# Vitis vinifera VIT_06s0004g01160 Formate--tetrahydrofolate ligase

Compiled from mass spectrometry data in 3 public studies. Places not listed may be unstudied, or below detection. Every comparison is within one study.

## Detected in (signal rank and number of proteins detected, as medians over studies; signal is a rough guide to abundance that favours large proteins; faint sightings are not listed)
- young leaf; no. 220 of 2400 (1 study)
- young leaf (Vitis vinifera with Grapevine red blotch virus); no. 240 of 2400 (1 study)
- leaf; no. 270 of 2900 (1 study)
- leaf (Vitis vinifera with Grapevine red blotch virus); no. 280 of 3000 (1 study)
- berry skin (Vitis vinifera with Vitis berlandieri with Vitis riparia); no. 280 of 1000 (1 study)
- berry skin; no. 390 of 1000 (1 study)
- berry skin (Vitis vinifera with Vitis labrusca); no. 400 of 820 (1 study)
- leaf petiole (Vitis vinifera with Grapevine red blotch virus); no. 910 of 4000 (1 study)
- berry mesocarp; no. 710 of 1400 (1 study)
- leaf petiole; no. 1200 of 3900 (1 study)

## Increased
- berry mesocarp of Niagara Rosada grapevine; veraison vs pre-veraison: 1.6× (n=3)